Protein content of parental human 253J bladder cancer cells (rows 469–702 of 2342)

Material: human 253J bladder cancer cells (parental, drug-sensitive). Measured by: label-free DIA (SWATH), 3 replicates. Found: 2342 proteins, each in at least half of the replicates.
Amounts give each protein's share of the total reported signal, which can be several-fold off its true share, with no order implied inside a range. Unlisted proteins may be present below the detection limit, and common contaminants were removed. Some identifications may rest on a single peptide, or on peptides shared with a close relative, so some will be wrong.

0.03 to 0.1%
{"Gene name": "AARS1", "Accession": "P49588", "Protein name": "Alanine--tRNA ligase, cytoplasmic"}
{"Gene name": "ACADM", "Accession": "P11310", "Protein name": "Medium-chain specific acyl-CoA dehydrogenase, mitochondrial"}
{"Gene name": "ACAT1", "Accession": "P24752", "Protein name": "Acetyl-CoA acetyltransferase, mitochondrial"}
{"Gene name": "ADH5", "Accession": "P11766", "Protein name": "Alcohol dehydrogenase class-3"}
{"Gene name": "AK2", "Accession": "P54819", "Protein name": "Adenylate kinase 2, mitochondrial"}
{"Gene name": "AKR1C1", "Accession": "Q04828", "Protein name": "Aldo-keto reductase family 1 member C1"}
{"Gene name": "AKT1S1", "Accession": "Q96B36", "Protein name": "Proline-rich AKT1 substrate 1"}
{"Gene name": "ALDH16A1", "Accession": "Q8IZ83", "Protein name": "Aldehyde dehydrogenase family 16 member A1"}
{"Gene name": "ALDH18A1", "Accession": "P54886", "Protein name": "Delta-1-pyrroline-5-carboxylate synthase"}
{"Gene name": "ALYREF", "Accession": "Q86V81", "Protein name": "THO complex subunit 4"}
{"Gene name": "ANP32E", "Accession": "Q9BTT0", "Protein name": "Acidic leucine-rich nuclear phosphoprotein 32 family member E"}
{"Gene name": "ANXA3", "Accession": "P12429", "Protein name": "Annexin A3"}
{"Gene name": "ANXA7", "Accession": "P20073", "Protein name": "Annexin A7"}
{"Gene name": "AP1B1", "Accession": "Q10567", "Protein name": "AP-1 complex subunit beta-1"}
{"Gene name": "AP1S1", "Accession": "P61966", "Protein name": "AP-1 complex subunit sigma-1A"}
{"Gene name": "APEH", "Accession": "P13798", "Protein name": "Acylamino-acid-releasing enzyme"}
{"Gene name": "ARF4", "Accession": "P18085", "Protein name": "ADP-ribosylation factor 4"}
{"Gene name": "ARL3", "Accession": "P36405", "Protein name": "ADP-ribosylation factor-like protein 3"}
{"Gene name": "ARPC5L", "Accession": "Q9BPX5", "Protein name": "Actin-related protein 2/3 complex subunit 5-like protein"}
{"Gene name": "ATAD1", "Accession": "Q8NBU5", "Protein name": "Outer mitochondrial transmembrane helix translocase"}
{"Gene name": "ATIC", "Accession": "P31939", "Protein name": "Bifunctional purine biosynthesis protein ATIC"}
{"Gene name": "ATP1B1", "Accession": "P05026", "Protein name": "Sodium/potassium-transporting ATPase subunit beta-1"}
{"Gene name": "ATP1B3", "Accession": "P54709", "Protein name": "Sodium/potassium-transporting ATPase subunit beta-3"}
{"Gene name": "ATP5PO", "Accession": "P48047", "Protein name": "ATP synthase peripheral stalk subunit OSCP, mitochondrial"}
{"Gene name": "BCAT2", "Accession": "O15382", "Protein name": "Branched-chain-amino-acid aminotransferase, mitochondrial"}
{"Gene name": "BLMH", "Accession": "Q13867", "Protein name": "Bleomycin hydrolase"}
{"Gene name": "BTF3", "Accession": "P20290", "Protein name": "Transcription factor BTF3"}
{"Gene name": "CALR", "Accession": "P27797", "Protein name": "Calreticulin"}
{"Gene name": "CCT2", "Accession": "P78371", "Protein name": "T-complex protein 1 subunit beta"}
{"Gene name": "CCT3", "Accession": "P49368", "Protein name": "T-complex protein 1 subunit gamma"}
{"Gene name": "CCT4", "Accession": "P50991", "Protein name": "T-complex protein 1 subunit delta"}
{"Gene name": "CCT5", "Accession": "P48643", "Protein name": "T-complex protein 1 subunit epsilon"}
{"Gene name": "CCT7", "Accession": "Q99832", "Protein name": "T-complex protein 1 subunit eta"}
{"Gene name": "CDC23", "Accession": "Q9UJX2", "Protein name": "Cell division cycle protein 23 homolog"}
{"Gene name": "CHMP4A", "Accession": "Q9BY43", "Protein name": "Charged multivesicular body protein 4a"}
{"Gene name": "COG2", "Accession": "Q14746", "Protein name": "Conserved oligomeric Golgi complex subunit 2"}
{"Gene name": "COLGALT1", "Accession": "Q8NBJ5", "Protein name": "Procollagen galactosyltransferase 1"}
{"Gene name": "COTL1", "Accession": "Q14019", "Protein name": "Coactosin-like protein"}
{"Gene name": "COX6B1", "Accession": "P14854", "Protein name": "Cytochrome c oxidase subunit 6B1"}
{"Gene name": "CPSF1", "Accession": "Q10570", "Protein name": "Cleavage and polyadenylation specificity factor subunit 1"}
{"Gene name": "CREG1", "Accession": "O75629", "Protein name": "Protein CREG1"}
{"Gene name": "CRYBG1", "Accession": "Q9Y4K1", "Protein name": "Beta/gamma crystallin domain-containing protein 1"}
{"Gene name": "CS", "Accession": "O75390", "Protein name": "Citrate synthase, mitochondrial"}
{"Gene name": "CXorf38", "Accession": "Q8TB03", "Protein name": "Uncharacterized protein CXorf38"}
{"Gene name": "DARS1", "Accession": "P14868", "Protein name": "Aspartate--tRNA ligase, cytoplasmic"}
{"Gene name": "DBI", "Accession": "P07108", "Protein name": "Acyl-CoA-binding protein"}
{"Gene name": "DBN1", "Accession": "Q16643", "Protein name": "Drebrin"}
{"Gene name": "DDRGK1", "Accession": "Q96HY6", "Protein name": "DDRGK domain-containing protein 1"}
{"Gene name": "DDX18", "Accession": "Q9NVP1", "Protein name": "ATP-dependent RNA helicase DDX18"}
{"Gene name": "DDX20", "Accession": "Q9UHI6", "Protein name": "Probable ATP-dependent RNA helicase DDX20"}
{"Gene name": "DDX46", "Accession": "Q7L014", "Protein name": "Probable ATP-dependent RNA helicase DDX46"}
{"Gene name": "DHX9", "Accession": "Q08211", "Protein name": "ATP-dependent RNA helicase A"}
{"Gene name": "DLST", "Accession": "P36957", "Protein name": "Dihydrolipoyllysine-residue succinyltransferase component of 2-oxoglutarate dehydrogenase complex, mitochondrial"}
{"Gene name": "DNAJA3", "Accession": "Q96EY1", "Protein name": "DnaJ homolog subfamily A member 3, mitochondrial"}
{"Gene name": "DNAJB11", "Accession": "Q9UBS4", "Protein name": "DnaJ homolog subfamily B member 11"}
{"Gene name": "DNAJB4", "Accession": "Q9UDY4", "Protein name": "DnaJ homolog subfamily B member 4"}
{"Gene name": "DNAJC3", "Accession": "Q13217", "Protein name": "DnaJ homolog subfamily C member 3"}
{"Gene name": "DPP7", "Accession": "Q9UHL4", "Protein name": "Dipeptidyl peptidase 2"}
{"Gene name": "DUSP3", "Accession": "P51452", "Protein name": "Dual specificity protein phosphatase 3"}
{"Gene name": "EBP", "Accession": "Q15125", "Protein name": "3-beta-hydroxysteroid-Delta(8),Delta(7)-isomerase"}
{"Gene name": "ECI2", "Accession": "O75521", "Protein name": "Enoyl-CoA delta isomerase 2"}
{"Gene name": "EIF3B", "Accession": "P55884", "Protein name": "Eukaryotic translation initiation factor 3 subunit B"}
{"Gene name": "EIF4G1", "Accession": "Q04637", "Protein name": "Eukaryotic translation initiation factor 4 gamma 1"}
{"Gene name": "ELOB", "Accession": "Q15370", "Protein name": "Elongin-B"}
{"Gene name": "EMD", "Accession": "P50402", "Protein name": "Emerin"}
{"Gene name": "ENO2", "Accession": "P09104", "Protein name": "Gamma-enolase"}
{"Gene name": "ERO1A", "Accession": "Q96HE7", "Protein name": "ERO1-like protein alpha"}
{"Gene name": "ETHE1", "Accession": "O95571", "Protein name": "Persulfide dioxygenase ETHE1, mitochondrial"}
{"Gene name": "EWSR1", "Accession": "Q01844", "Protein name": "RNA-binding protein EWS"}
{"Gene name": "EXOSC3", "Accession": "Q9NQT5", "Protein name": "Exosome complex component RRP40"}
{"Gene name": "EXOSC5", "Accession": "Q9NQT4", "Protein name": "Exosome complex component RRP46"}
{"Gene name": "FASN", "Accession": "P49327", "Protein name": "Fatty acid synthase"}
{"Gene name": "FBL", "Accession": "P22087", "Protein name": "rRNA 2'-O-methyltransferase fibrillarin"}
{"Gene name": "FKBP3", "Accession": "Q00688", "Protein name": "Peptidyl-prolyl cis-trans isomerase FKBP3"}
{"Gene name": "GANAB", "Accession": "Q14697", "Protein name": "Neutral alpha-glucosidase AB"}
{"Gene name": "GFPT1", "Accession": "Q06210", "Protein name": "Glutamine--fructose-6-phosphate aminotransferase [isomerizing] 1"}
{"Gene name": "GMPPA", "Accession": "Q96IJ6", "Protein name": "Mannose-1-phosphate guanylyltransferase regulatory subunit alpha"}
{"Gene name": "GNG12", "Accession": "Q9UBI6", "Protein name": "Guanine nucleotide-binding protein G(I)/G(S)/G(O) subunit gamma-12"}
{"Gene name": "GORASP2", "Accession": "Q9H8Y8", "Protein name": "Golgi reassembly-stacking protein 2"}
{"Gene name": "GOT2", "Accession": "P00505", "Protein name": "Aspartate aminotransferase, mitochondrial"}
{"Gene name": "GPS1", "Accession": "Q13098", "Protein name": "COP9 signalosome complex subunit 1"}
{"Gene name": "GPX4", "Accession": "P36969", "Protein name": "Phospholipid hydroperoxide glutathione peroxidase GPX4"}
{"Gene name": "GRB2", "Accession": "P62993", "Protein name": "Growth factor receptor-bound protein 2"}
{"Gene name": "GSR", "Accession": "P00390", "Protein name": "Glutathione reductase, mitochondrial"}
{"Gene name": "GSTK1", "Accession": "Q9Y2Q3", "Protein name": "Glutathione S-transferase kappa 1"}
{"Gene name": "GTF2F1", "Accession": "P35269", "Protein name": "General transcription factor IIF subunit 1"}
{"Gene name": "HADHA", "Accession": "P40939", "Protein name": "Trifunctional enzyme subunit alpha, mitochondrial"}
{"Gene name": "HARS1", "Accession": "P12081", "Protein name": "Histidine--tRNA ligase, cytoplasmic"}
{"Gene name": "HCCS", "Accession": "P53701", "Protein name": "Holocytochrome c-type synthase"}
{"Gene name": "HEXIM1", "Accession": "O94992", "Protein name": "Protein HEXIM1"}
{"Gene name": "HK2", "Accession": "P52789", "Protein name": "Hexokinase-2"}
{"Gene name": "HNRNPA2B1", "Accession": "P22626", "Protein name": "Heterogeneous nuclear ribonucleoproteins A2/B1"}
{"Gene name": "HNRNPD", "Accession": "Q14103", "Protein name": "Heterogeneous nuclear ribonucleoprotein D0"}
{"Gene name": "HNRNPDL", "Accession": "O14979", "Protein name": "Heterogeneous nuclear ribonucleoprotein D-like"}
{"Gene name": "HNRNPH3", "Accession": "P31942", "Protein name": "Heterogeneous nuclear ribonucleoprotein H3"}
{"Gene name": "HPRT1", "Accession": "P00492", "Protein name": "Hypoxanthine-guanine phosphoribosyltransferase"}
{"Gene name": "HS2ST1", "Accession": "Q7LGA3", "Protein name": "Heparan sulfate 2-O-sulfotransferase 1"}
{"Gene name": "HSD17B10", "Accession": "Q99714", "Protein name": "3-hydroxyacyl-CoA dehydrogenase type-2"}
{"Gene name": "HSPA8", "Accession": "P11142", "Protein name": "Heat shock cognate 71 kDa protein"}
{"Gene name": "HSPB1", "Accession": "P04792", "Protein name": "Heat shock protein beta-1"}
{"Gene name": "IDH1", "Accession": "O75874", "Protein name": "Isocitrate dehydrogenase [NADP] cytoplasmic"}
{"Gene name": "IKBKG", "Accession": "Q9Y6K9", "Protein name": "NF-kappa-B essential modulator"}
{"Gene name": "IMPDH2", "Accession": "P12268", "Protein name": "Inosine-5'-monophosphate dehydrogenase 2"}
{"Gene name": "ITGA2", "Accession": "P17301", "Protein name": "Integrin alpha-2"}
{"Gene name": "ITGA3", "Accession": "P26006", "Protein name": "Integrin alpha-3"}
{"Gene name": "ITGAV", "Accession": "P06756", "Protein name": "Integrin alpha-V"}
{"Gene name": "ITGB1", "Accession": "P05556", "Protein name": "Integrin beta-1"}
{"Gene name": "JMJD7", "Accession": "P0C870", "Protein name": "Bifunctional peptidase and (3S)-lysyl hydroxylase JMJD7"}
{"Gene name": "JPT1", "Accession": "Q9UK76", "Protein name": "Jupiter microtubule associated homolog 1"}
{"Gene name": "KPNB1", "Accession": "Q14974", "Protein name": "Importin subunit beta-1"}
{"Gene name": "LAMTOR4", "Accession": "Q0VGL1", "Protein name": "Ragulator complex protein LAMTOR4"}
{"Gene name": "LDHB", "Accession": "P07195", "Protein name": "L-lactate dehydrogenase B chain"}
{"Gene name": "LGALS3", "Accession": "P17931", "Protein name": "Galectin-3"}
{"Gene name": "LGALS3BP", "Accession": "Q08380", "Protein name": "Galectin-3-binding protein"}
{"Gene name": "LIN7C", "Accession": "Q9NUP9", "Protein name": "Protein lin-7 homolog C"}
{"Gene name": "LMAN2", "Accession": "Q12907", "Protein name": "Vesicular integral-membrane protein VIP36"}
{"Gene name": "LMNB1", "Accession": "P20700", "Protein name": "Lamin-B1"}
{"Gene name": "LRG1", "Accession": "P02750", "Protein name": "Leucine-rich alpha-2-glycoprotein"}
{"Gene name": "LSM6", "Accession": "P62312", "Protein name": "U6 snRNA-associated Sm-like protein LSm6"}
{"Gene name": "LUC7L2", "Accession": "Q9Y383", "Protein name": "Putative RNA-binding protein Luc7-like 2"}
{"Gene name": "MANF", "Accession": "P55145", "Protein name": "Mesencephalic astrocyte-derived neurotrophic factor"}
{"Gene name": "MAP4", "Accession": "P27816", "Protein name": "Microtubule-associated protein 4"}
{"Gene name": "MOCS2", "Accession": "O96007", "Protein name": "Molybdopterin synthase catalytic subunit"}
{"Gene name": "MPHOSPH10", "Accession": "O00566", "Protein name": "U3 small nucleolar ribonucleoprotein protein MPP10"}
{"Gene name": "MRPS14", "Accession": "O60783", "Protein name": "Small ribosomal subunit protein uS14m"}
{"Gene name": "MRTO4", "Accession": "Q9UKD2", "Protein name": "mRNA turnover protein 4 homolog"}
{"Gene name": "MTPN", "Accession": "P58546", "Protein name": "Myotrophin"}
{"Gene name": "MYBBP1A", "Accession": "Q9BQG0", "Protein name": "Myb-binding protein 1A"}
{"Gene name": "NAA50", "Accession": "Q9GZZ1", "Protein name": "N-alpha-acetyltransferase 50"}
{"Gene name": "NAMPT", "Accession": "P43490", "Protein name": "Nicotinamide phosphoribosyltransferase"}
{"Gene name": "NARS1", "Accession": "O43776", "Protein name": "Asparagine--tRNA ligase, cytoplasmic"}
{"Gene name": "NCEH1", "Accession": "Q6PIU2", "Protein name": "Neutral cholesterol ester hydrolase 1"}
{"Gene name": "NCKAP1", "Accession": "Q9Y2A7", "Protein name": "Nck-associated protein 1"}
{"Gene name": "NDUFV2", "Accession": "P19404", "Protein name": "NADH dehydrogenase [ubiquinone] flavoprotein 2, mitochondrial"}
{"Gene name": "NIT2", "Accession": "Q9NQR4", "Protein name": "Omega-amidase NIT2"}
{"Gene name": "NONO", "Accession": "Q15233", "Protein name": "Non-POU domain-containing octamer-binding protein"}
{"Gene name": "NUDT1", "Accession": "P36639", "Protein name": "Oxidized purine nucleoside triphosphate hydrolase"}
{"Gene name": "PACSIN2", "Accession": "Q9UNF0", "Protein name": "Protein kinase C and casein kinase substrate in neurons protein 2"}
{"Gene name": "PAFAH1B3", "Accession": "Q15102", "Protein name": "Platelet-activating factor acetylhydrolase IB subunit alpha1"}
{"Gene name": "PAICS", "Accession": "P22234", "Protein name": "Bifunctional phosphoribosylaminoimidazole carboxylase/phosphoribosylaminoimidazole succinocarboxamide synthetase"}
{"Gene name": "PARK7", "Accession": "Q99497", "Protein name": "Parkinson disease protein 7"}
{"Gene name": "PDHA1", "Accession": "P08559", "Protein name": "Pyruvate dehydrogenase E1 component subunit alpha, somatic form, mitochondrial"}
{"Gene name": "PDIA3", "Accession": "P30101", "Protein name": "Protein disulfide-isomerase A3"}
{"Gene name": "PDLIM2", "Accession": "Q96JY6", "Protein name": "PDZ and LIM domain protein 2"}
{"Gene name": "PDXK", "Accession": "O00764", "Protein name": "Pyridoxal kinase"}
{"Gene name": "PFAS", "Accession": "O15067", "Protein name": "Phosphoribosylformylglycinamidine synthase"}
{"Gene name": "PFDN5", "Accession": "Q99471", "Protein name": "Prefoldin subunit 5"}
{"Gene name": "PFDN6", "Accession": "O15212", "Protein name": "Prefoldin subunit 6"}
{"Gene name": "PFKP", "Accession": "Q01813", "Protein name": "ATP-dependent 6-phosphofructokinase, platelet type"}
{"Gene name": "PGD", "Accession": "P52209", "Protein name": "6-phosphogluconate dehydrogenase, decarboxylating"}
{"Gene name": "PKM", "Accession": "P14618", "Protein name": "Pyruvate kinase PKM"}
{"Gene name": "PLIN3", "Accession": "O60664", "Protein name": "Perilipin-3"}
{"Gene name": "PLOD3", "Accession": "O60568", "Protein name": "Multifunctional procollagen lysine hydroxylase and glycosyltransferase LH3"}
{"Gene name": "PLS1", "Accession": "Q14651", "Protein name": "Plastin-1"}
{"Gene name": "PLS3", "Accession": "P13797", "Protein name": "Plastin-3"}
{"Gene name": "PMM2", "Accession": "O15305", "Protein name": "Phosphomannomutase 2"}
{"Gene name": "POF1B", "Accession": "Q8WVV4", "Protein name": "Protein POF1B"}
{"Gene name": "POLR2L", "Accession": "P62875", "Protein name": "DNA-directed RNA polymerases I, II, and III subunit RPABC5"}
{"Gene name": "PPIF", "Accession": "P30405", "Protein name": "Peptidyl-prolyl cis-trans isomerase F, mitochondrial"}
{"Gene name": "PPP1CB", "Accession": "P62140", "Protein name": "Serine/threonine-protein phosphatase PP1-beta catalytic subunit"}
{"Gene name": "PPP1CC", "Accession": "P36873", "Protein name": "Serine/threonine-protein phosphatase PP1-gamma catalytic subunit"}
{"Gene name": "PPP1R7", "Accession": "Q15435", "Protein name": "Protein phosphatase 1 regulatory subunit 7"}
{"Gene name": "PPP6R1", "Accession": "Q9UPN7", "Protein name": "Serine/threonine-protein phosphatase 6 regulatory subunit 1"}
{"Gene name": "PQBP1", "Accession": "O60828", "Protein name": "Polyglutamine-binding protein 1"}
{"Gene name": "PSAT1", "Accession": "Q9Y617", "Protein name": "Phosphoserine aminotransferase"}
{"Gene name": "PSMA1", "Accession": "P25786", "Protein name": "Proteasome subunit alpha type-1"}
{"Gene name": "PSMB2", "Accession": "P49721", "Protein name": "Proteasome subunit beta type-2"}
{"Gene name": "PSMB9", "Accession": "P28065", "Protein name": "Proteasome subunit beta type-9"}
{"Gene name": "PSMC3", "Accession": "P17980", "Protein name": "26S proteasome regulatory subunit 6A"}
{"Gene name": "PSMC6", "Accession": "P62333", "Protein name": "26S proteasome regulatory subunit 10B"}
{"Gene name": "PSME1", "Accession": "Q06323", "Protein name": "Proteasome activator complex subunit 1"}
{"Gene name": "PSME2", "Accession": "Q9UL46", "Protein name": "Proteasome activator complex subunit 2"}
{"Gene name": "PTGES", "Accession": "O14684", "Protein name": "Prostaglandin E synthase"}
{"Gene name": "QARS1", "Accession": "P47897", "Protein name": "Glutamine--tRNA ligase"}
{"Gene name": "QPRT", "Accession": "Q15274", "Protein name": "Nicotinate-nucleotide pyrophosphorylase [carboxylating]"}
{"Gene name": "QTRT1", "Accession": "Q9BXR0", "Protein name": "Queuine tRNA-ribosyltransferase catalytic subunit 1"}
{"Gene name": "RAB18", "Accession": "Q9NP72", "Protein name": "Ras-related protein Rab-18"}
{"Gene name": "RALY", "Accession": "Q9UKM9", "Protein name": "RNA-binding protein Raly"}
{"Gene name": "RBM12", "Accession": "Q9NTZ6", "Protein name": "RNA-binding protein 12"}
{"Gene name": "RCC1", "Accession": "P18754", "Protein name": "Regulator of chromosome condensation"}
{"Gene name": "RDH11", "Accession": "Q8TC12", "Protein name": "Retinol dehydrogenase 11"}
{"Gene name": "RPL6", "Accession": "Q02878", "Protein name": "Large ribosomal subunit protein eL6"}
{"Gene name": "RPL7", "Accession": "P18124", "Protein name": "Large ribosomal subunit protein uL30"}
{"Gene name": "RPS11", "Accession": "P62280", "Protein name": "Small ribosomal subunit protein uS17"}
{"Gene name": "RPS14", "Accession": "P62263", "Protein name": "Small ribosomal subunit protein uS11"}
{"Gene name": "RPS17", "Accession": "P08708", "Protein name": "Small ribosomal subunit protein eS17"}
{"Gene name": "RPS19BP1", "Accession": "Q86WX3", "Protein name": "Active regulator of SIRT1"}
{"Gene name": "RPS6KA3", "Accession": "P51812", "Protein name": "Ribosomal protein S6 kinase alpha-3"}
{"Gene name": "RUVBL1", "Accession": "Q9Y265", "Protein name": "RuvB-like 1"}
{"Gene name": "S100A10", "Accession": "P60903", "Protein name": "Protein S100-A10"}
{"Gene name": "SAFB", "Accession": "Q15424", "Protein name": "Scaffold attachment factor B1"}
{"Gene name": "SCCPDH", "Accession": "Q8NBX0", "Protein name": "Saccharopine dehydrogenase-like oxidoreductase"}
{"Gene name": "SCOC", "Accession": "Q9UIL1", "Protein name": "Short coiled-coil protein"}
{"Gene name": "SCP2", "Accession": "P22307", "Protein name": "Sterol carrier protein 2"}
{"Gene name": "SEC23B", "Accession": "Q15437", "Protein name": "Protein transport protein Sec23B"}
{"Gene name": "SEC61A1", "Accession": "P61619", "Protein name": "Protein transport protein Sec61 subunit alpha isoform 1"}
{"Gene name": "SERINC1", "Accession": "Q9NRX5", "Protein name": "Serine incorporator 1"}
{"Gene name": "SFN", "Accession": "P31947", "Protein name": "14-3-3 protein sigma"}
{"Gene name": "SLC2A1", "Accession": "P11166", "Protein name": "Solute carrier family 2, facilitated glucose transporter member 1"}
{"Gene name": "SND1", "Accession": "Q7KZF4", "Protein name": "Staphylococcal nuclease domain-containing protein 1"}
{"Gene name": "SNU13", "Accession": "P55769", "Protein name": "NHP2-like protein 1"}
{"Gene name": "SPART", "Accession": "Q8N0X7", "Protein name": "Spartin"}
{"Gene name": "SRSF1", "Accession": "Q07955", "Protein name": "Serine/arginine-rich splicing factor 1"}
{"Gene name": "STAB1", "Accession": "Q9NY15", "Protein name": "Stabilin-1"}
{"Gene name": "STEAP3", "Accession": "Q658P3", "Protein name": "Metalloreductase STEAP3"}
{"Gene name": "STIP1", "Accession": "P31948", "Protein name": "Stress-induced-phosphoprotein 1"}
{"Gene name": "STXBP1", "Accession": "P61764", "Protein name": "Syntaxin-binding protein 1"}
{"Gene name": "SURF1", "Accession": "Q15526", "Protein name": "Surfeit locus protein 1"}
{"Gene name": "TAF15", "Accession": "Q92804", "Protein name": "TATA-binding protein-associated factor 2N"}
{"Gene name": "TIPRL", "Accession": "O75663", "Protein name": "TIP41-like protein"}
{"Gene name": "TMEM43", "Accession": "Q9BTV4", "Protein name": "Transmembrane protein 43"}
{"Gene name": "TMSB10", "Accession": "P63313", "Protein name": "Thymosin beta-10"}
{"Gene name": "TOLLIP", "Accession": "Q9H0E2", "Protein name": "Toll-interacting protein"}
{"Gene name": "TPD52", "Accession": "P55327", "Protein name": "Tumor protein D52"}
{"Gene name": "TPD52L2", "Accession": "O43399", "Protein name": "Tumor protein D54"}
{"Gene name": "TRIM28", "Accession": "Q13263", "Protein name": "Transcription intermediary factor 1-beta"}
{"Gene name": "TRMT112", "Accession": "Q9UI30", "Protein name": "Multifunctional methyltransferase subunit TRM112-like protein"}
{"Gene name": "TUFM", "Accession": "P49411", "Protein name": "Elongation factor Tu, mitochondrial"}
{"Gene name": "TWF2", "Accession": "Q6IBS0", "Protein name": "Twinfilin-2"}
{"Gene name": "UBE2I", "Accession": "P63279", "Protein name": "SUMO-conjugating enzyme UBC9"}
{"Gene name": "UBE2O", "Accession": "Q9C0C9", "Protein name": "(E3-independent) E2 ubiquitin-conjugating enzyme"}
{"Gene name": "UBTF", "Accession": "P17480", "Protein name": "Nucleolar transcription factor 1"}
{"Gene name": "UGDH", "Accession": "O60701", "Protein name": "UDP-glucose 6-dehydrogenase"}
{"Gene name": "UROD", "Accession": "P06132", "Protein name": "Uroporphyrinogen decarboxylase"}
{"Gene name": "USP15", "Accession": "Q9Y4E8", "Protein name": "Ubiquitin carboxyl-terminal hydrolase 15"}
{"Gene name": "USP7", "Accession": "Q93009", "Protein name": "Ubiquitin carboxyl-terminal hydrolase 7"}
{"Gene name": "VARS1", "Accession": "P26640", "Protein name": "Valine--tRNA ligase"}
{"Gene name": "VASP", "Accession": "P50552", "Protein name": "Vasodilator-stimulated phosphoprotein"}
{"Gene name": "VCL", "Accession": "P18206", "Protein name": "Vinculin"}
{"Gene name": "VWA5A", "Accession": "O00534", "Protein name": "von Willebrand factor A domain-containing protein 5A"}
{"Gene name": "XRCC6", "Accession": "P12956", "Protein name": "X-ray repair cross-complementing protein 6"}
{"Gene name": "YWHAZ", "Accession": "P63104", "Protein name": "14-3-3 protein zeta/delta"}
{"Gene name": "ZC3H15", "Accession": "Q8WU90", "Protein name": "Zinc finger CCCH domain-containing protein 15"}
{"Gene name": "ZW10", "Accession": "O43264", "Protein name": "Centromere/kinetochore protein zw10 homolog"}